**dync1i2b (Dynein, cytoplasmic 1, intermediate chain 2b), Danio rerio**

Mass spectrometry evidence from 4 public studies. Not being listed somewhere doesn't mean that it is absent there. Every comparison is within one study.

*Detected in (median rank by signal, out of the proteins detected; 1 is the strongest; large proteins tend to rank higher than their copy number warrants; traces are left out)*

PAC2 cells — #1200 of 6400 (1 study)
ventricle — #1200 of 5000 (1 study)
atrium — #1700 of 5300 (1 study)
embryo — #2200 of 7700 (1 study)
larva — #4100 of 6000 (1 study)